Myadml2 – Myeloid-associated differentiation marker-like protein 2 in Mus musculus

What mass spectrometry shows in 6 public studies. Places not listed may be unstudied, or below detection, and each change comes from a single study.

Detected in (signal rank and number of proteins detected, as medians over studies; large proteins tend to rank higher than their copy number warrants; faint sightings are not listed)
* cardiomyocytes  no. 2100 of 5500 (1 study)
* left ventricle  no. 2500 of 5100 (2 studies, 2100 to 2900)
* right ventricle  no. 2700 of 4900 (1 study)
* heart  no. 2800 of 4800 (2 studies, 2600 to 2900)

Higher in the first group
* Rbm20 P635L knock-in vs wild type, in NP-40 soluble fraction of left ventricles of 14-17 week old mice: 1.6x (n=6)
* high-fat diet, L-NAME and chronic hypoxia vs standard chow diet, in left ventricle of adult mice: 1.8x (n=5)